# Xaa-Pro dipeptidase (Pepd) in Mus musculus (entries 1 to 198 of 397)

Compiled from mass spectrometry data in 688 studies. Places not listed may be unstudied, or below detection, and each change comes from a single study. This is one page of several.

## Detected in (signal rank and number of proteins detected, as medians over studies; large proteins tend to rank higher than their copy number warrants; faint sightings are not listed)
small intestine | no. 260 of 5200 (3 studies, 100 to 1400)
cecal contents (microbial community with Mus musculus) | no. 160 of 1800 (1 study)
jejunum | no. 250 of 4500 (4 studies, 110 to 430)
blood myeloid cells | no. 310 of 6000 (1 study)
ileum | no. 290 of 3600 (2 studies, 270 to 300)
ear dermis | no. 210 of 2000 (1 study)
feces (microbial community with Mus musculus) | no. 110 of 530 (2 studies, 59 to 160)
intestinal juice | no. 92 of 360 (1 study)
peritoneal macrophages | no. 440 of 6800 (1 study)
preosteoclasts | no. 450 of 5600 (1 study)
back skin dermis | no. 280 of 1900 (1 study)
small intestine epithelium | no. 430 of 4200 (2 studies, 320 to 530)
cultured microglia | no. 550 of 7000 (1 study)
peritoneal exudate cells | no. 480 of 4700 (1 study)
intestine | no. 570 of 6000 (4 studies, 180 to 1100)
N9 microglia | no. 590 of 6300 (1 study)
cortical astrocytes | no. 620 of 6500 (1 study)
peritoneal mast cells | no. 590 of 4700 (1 study)
Hoxb8-derived macrophages | no. 640 of 5100 (2 studies, 620 to 660)
kidney tubules | no. 710 of 6100 (2 studies, 600 to 820)
visceral adipose tissue | no. 740 of 6300 (2 studies, 380 to 1100)
gonadal white adipocytes | no. 820 of 7600 (1 study)
macrophages | no. 700 of 5500 (2 studies, 680 to 720)
bone marrow-derived macrophages | no. 630 of 4300 (12 studies, middle half 530 to 790)
lens fiber cells | no. 460 of 2300 (1 study)
subcutaneous adipose tissue | no. 780 of 6200 (2 studies, 330 to 1200)
brain interstitial fluid | no. 220 of 510 (1 study)
blood serum | no. 280 of 790 (2 studies, 190 to 370)
bone marrow inflammatory monocytes | no. 870 of 6700 (1 study)
immortalized macrophages | no. 630 of 3400 (2 studies, 400 to 860)
blood basophils | no. 660 of 3700 (1 study)
activated CD4+ T cells | no. 750 of 4600 (2 studies, 670 to 830)
ascites | no. 420 of 1500 (2 studies, 350 to 490)
kidney glomerulus | no. 1000 of 8800 (1 study)
paw skin | no. 940 of 6900 (2 studies, 770 to 1100)
liver endothelial cells | no. 740 of 4100 (1 study)
kidney | no. 820 of 5100 (26 studies, middle half 640 to 970)
alveolar macrophages | no. 770 of 4000 (1 study)
rectus femoris muscle | no. 630 of 2700 (1 study)
ileum (Mus musculus with Schistosoma mansoni) | no. 400 of 1100 (1 study)
osteoclasts | no. 720 of 3400 (1 study)
distal colon | no. 960 of 6000 (1 study)
lens | no. 690 of 3100 (2 studies, 600 to 770)
reprogrammed hepatocytes | no. 780 of 3800 (1 study)
Paneth cells (Mus musculus with Salmonella enterica) | no. 860 of 4600 (1 study)
sciatic nerve | no. 950 of 5500 (6 studies, 810 to 1300)
Paneth cells | no. 880 of 4600 (1 study)
cortical thymic epithelial cells | no. 710 of 2900 (1 study)
BV-2 cells | no. 1000 of 6100 (4 studies, 840 to 1900)
glomeruli | no. 1300 of 9700 (1 study)
bone marrow-derived macrophages (Mus musculus with Mycobacterium avium) | no. 630 of 2100 (1 study)
somites | no. 1200 of 7500 (1 study)
cecum | no. 910 of 4200 (1 study)
intestinal organoids | no. 950 of 4600 (3 studies, 810 to 1200)
J774A.1 cells | no. 1100 of 5900 (1 study)
nucleus pulposus | no. 920 of 4300 (1 study)
nucleus accumbens | no. 1000 of 5400 (1 study)
naive CD4+ T cells | no. 890 of 3800 (3 studies, 560 to 1300)
tenocytes | no. 1100 of 6200 (1 study)
AML12 cells | no. 920 of 4100 (3 studies, 650 to 940)
BMA3.1A7 cells | no. 1100 of 5500 (1 study)
proximal colon | no. 1100 of 5900 (1 study)
bronchoalveolar lavage fluid | no. 630 of 1900 (2 studies, 560 to 700)
pancreas | no. 1200 of 7000 (3 studies, 1100 to 1500)
Hepa 1-6 cells | no. 1100 of 6100 (2 studies, 480 to 1800)
posterior presomitic mesoderm | no. 1300 of 7400 (1 study)
anterior presomitic mesoderm | no. 1300 of 7500 (1 study)
naive CD8+ T cells | no. 1000 of 4700 (2 studies, 850 to 1200)
thymus | no. 1300 of 7800 (3 studies, 1000 to 1600)
subcutaneous white adipose tissue | no. 1200 of 6100 (3 studies, 460 to 1300)
B16 cells | no. 1100 of 5600 (1 study)
skin | no. 1100 of 5100 (2 studies)
midbrain | no. 1100 of 5100 (1 study)
podocytes | no. 1100 of 5500 (2 studies, 1000 to 1300)
MH22a cells | no. 1200 of 6300 (1 study)
RAW264.7 cells | no. 1100 of 5100 (4 studies, 750 to 1300)
intestinal villus | no. 510 of 1000 (1 study)
forepaw | no. 940 of 3500 (1 study)
sublingual gland | no. 990 of 3900 (1 study)
blood plasma | no. 480 of 890 (6 studies, 280 to 1100)
natural killer cells | no. 1100 of 4600 (2 studies, 970 to 1200)
neural stem cells | no. 1300 of 6200 (2 studies, 1200 to 1400)
submandibular gland | no. 1000 of 3900 (1 study)
bone marrow-derived dendritic cells (Mus musculus with Murine coronavirus) | no. 820 of 2600 (1 study)
colon (Mus musculus with Citrobacter rodentium) | no. 1100 of 4700 (1 study)
CGR8 cells | no. 1300 of 6000 (1 study)
urine | no. 590 of 1300 (2 studies, 400 to 770)
liver sinusoidal endothelial cells | no. 1300 of 6500 (1 study)
bone marrow-derived dendritic cells | no. 880 of 2900 (2 studies, 860 to 900)
splenic red pulp macrophages | no. 1300 of 6400 (1 study)
activated B cells | no. 1500 of 7800 (2 studies, 1200 to 1700)
epididymal white adipose tissue | no. 1200 of 5500 (4 studies, 800 to 1700)
pancreatic epithelial cells | no. 1200 of 5400 (1 study)
neuroblastoma tumor | no. 1500 of 8200 (2 studies, 1200 to 1900)
head | no. 1300 of 5800 (1 study)
microglia | no. 1300 of 5600 (10 studies, middle half 840 to 1500)
NSC-34 cells | no. 1400 of 6300 (1 study)
peripheral nerve | no. 950 of 2900 (1 study)
C2C12 cells | no. 1400 of 6100 (2 studies, 920 to 1800)
immortalized bone marrow-derived macrophages | no. 1200 of 4400 (5 studies, 730 to 1400)
AML cells | no. 1300 of 5600 (1 study)
sperm | no. 1200 of 4600 (2 studies, 910 to 1500)
saliva | no. 940 of 2700 (1 study)
kidney cortex | no. 740 of 1700 (1 study)
gastrocnemius muscle | no. 1000 of 3100 (6 studies, 570 to 1600)
skeletal muscle | no. 1100 of 3700 (12 studies, middle half 890 to 1400)
retinal progenitor cells | no. 1300 of 4700 (1 study)
diaphragm | no. 1400 of 6100 (1 study)
muscle stem cells | no. 1400 of 5900 (2 studies, 1300 to 1500)
leukemia stem cells | no. 1400 of 6100 (2 studies, 680 to 2200)
NIH-3T3 cells | no. 1300 of 4600 (8 studies, middle half 790 to 1800)
pancreatic cancer organoids | no. 1300 of 5100 (1 study)
pancreatic cancer cells | no. 1600 of 7100 (1 study)
muscle satellite cells | no. 990 of 2700 (1 study)
CD8+ T cells | no. 1600 of 6700 (12 studies, middle half 1200 to 2200)
intestinal epithelial cells | no. 1600 of 7300 (1 study)
colon | no. 1200 of 3700 (10 studies, middle half 970 to 1200)
MutuDC cells | no. 1500 of 6400 (1 study)
LLC cells | no. 1400 of 5500 (1 study)
mammary tumor cells | no. 1000 of 2800 (2 studies, 920 to 1100)
bEnd.3 cells | no. 1400 of 5300 (2 studies, 1200 to 1600)
hypothalamus | no. 1400 of 5000 (8 studies, middle half 1000 to 1800)
synovial fluid | no. 870 of 2000 (1 study)
pancreatic islets | no. 1500 of 5900 (5 studies, 630 to 3200)
embryo head | no. 1700 of 7400 (1 study)
cortical cultures (Mus musculus with Human alphaherpesvirus 1) | no. 1300 of 4100 (1 study)
quadriceps muscle | no. 1300 of 4200 (2 studies, 990 to 1600)
glomerulus | no. 1300 of 4200 (5 studies, 700 to 2200)
gonadal adipose tissue | no. 1600 of 6400 (1 study)
gastruloids | no. 1400 of 5000 (1 study)
induced regulatory T cells | no. 1200 of 3800 (1 study)
thoracic aorta | no. 1800 of 7900 (1 study)
bone marrow monocytes | no. 1300 of 4100 (1 study)
cortical cultures | no. 1300 of 4200 (1 study)
lung | no. 1600 of 6300 (15 studies, middle half 1400 to 2100)
alveolar type 2 cells | no. 1300 of 3700 (1 study)
embryo | no. 1500 of 5400 (2 studies, 1200 to 1800)
dorsal root ganglion | no. 1800 of 7900 (3 studies, 1300 to 2200)
spermatocytes | no. 1700 of 7000 (1 study)
calvarial osteoblasts | no. 1400 of 4800 (1 study)
CD4+ T cells | no. 1700 of 7100 (7 studies, 1300 to 2200)
lung fibroblasts | no. 1700 of 7100 (1 study)
spleen | no. 1700 of 6300 (12 studies, middle half 1500 to 1900)
triceps brachii muscle | no. 950 of 2000 (1 study)
3T3-L1 adipocytes | no. 1200 of 3000 (1 study)
calvaria | no. 1400 of 4600 (1 study)
soleus muscle | no. 1400 of 4500 (6 studies, 920 to 3100)
heart left ventricle | no. 1500 of 4600 (4 studies, 1000 to 2400)
thalamus | no. 2000 of 8800 (1 study)
cerebellum | no. 1500 of 4500 (10 studies, middle half 1300 to 1800)
left atrium | no. 1600 of 5300 (2 studies, 1400 to 1700)
back skin | no. 1300 of 3600 (1 study)
lineage-negative bone marrow cells | no. 1400 of 4000 (1 study)
adipose tissue | no. 1800 of 6500 (1 study)
right atrium | no. 1600 of 5500 (2 studies, 1400 to 1800)
large intestine | no. 1900 of 7300 (1 study)
prefrontal cortex | no. 1700 of 5600 (4 studies, 1400 to 2100)
fetal liver HSPCs | no. 1400 of 3800 (1 study)
ovary | no. 1900 of 6900 (2 studies, 1200 to 2500)
IMG microglial cells | no. 2000 of 7700 (2 studies, 1400 to 2600)
muscle | no. 1300 of 3500 (2 studies, 1200 to 1400)
spinal cord | no. 1300 of 3300 (5 studies, 960 to 1700)
liver | no. 1600 of 4900 (80 studies, middle half 1300 to 2000)
striatum | no. 1700 of 5700 (7 studies, 820 to 2400)
spleen T cells | no. 1300 of 3300 (1 study)
stomach | no. 2000 of 7700 (3 studies, 1500 to 2100)
skin fibroblasts | no. 1700 of 5400 (1 study)
hippocampal neurons | no. 2000 of 7300 (2 studies, 1400 to 2600)
cortex | no. 1500 of 4200 (3 studies, 1400 to 1700)
corpus callosum | no. 1700 of 5100 (2 studies, 1300 to 2100)
brain | no. 1700 of 5400 (39 studies, middle half 1400 to 2100)
cerebral cortex | no. 1600 of 4800 (14 studies, middle half 1400 to 1900)
primary myoblasts | no. 1700 of 5000 (2 studies, 830 to 2500)
primary neurons | no. 2300 of 9200 (1 study)
brain endothelial cells | no. 1900 of 6400 (2 studies, 440 to 3400)
Pfa1 cells | no. 1500 of 4100 (1 study)
blood progenitor cells | no. 2200 of 8300 (1 study)
prostate | no. 1300 of 3100 (2 studies, 1300 to 1400)
hepatocytes | no. 1800 of 5400 (4 studies, 1200 to 5300)
embryonic stem cells | no. 1800 of 5100 (22 studies, middle half 1500 to 2000)
type II pneumocytes | no. 980 of 1600 (1 study)
hippocampus | no. 1600 of 4400 (37 studies, middle half 1400 to 1900)
Ba/F3 cells | no. 1700 of 4900 (3 studies, 1600 to 1800)
retina | no. 1700 of 4500 (9 studies, middle half 1200 to 2400)
olfactory bulb | no. 1500 of 3600 (3 studies, 880 to 2400)
embryonic fibroblasts | no. 2000 of 6400 (20 studies, middle half 1700 to 2400)
ventral tegmental area | no. 1400 of 3200 (1 study)
cerebrospinal fluid | no. 1100 of 1800 (1 study)
Th2 cells | no. 2100 of 7200 (2 studies, 2100 to 2200)
T cells | no. 2000 of 6100 (3 studies, 1300 to 2000)
lung adenocarcinoma cells | no. 1900 of 5500 (1 study)
tibialis anterior muscle | no. 1300 of 2400 (2 studies, 1200 to 1300)
LM3 cells | no. 1900 of 5800 (1 study)
testis | no. 2000 of 5900 (7 studies, 1400 to 4200)
cortico-hippocampal neurons | no. 1600 of 3800 (1 study)
Neuro-2a cells | no. 2200 of 6900 (3 studies, 690 to 2200)
E0771 cells | no. 2000 of 6000 (1 study)
lymph node fibroblastic reticular cells | no. 1400 of 2800 (1 study)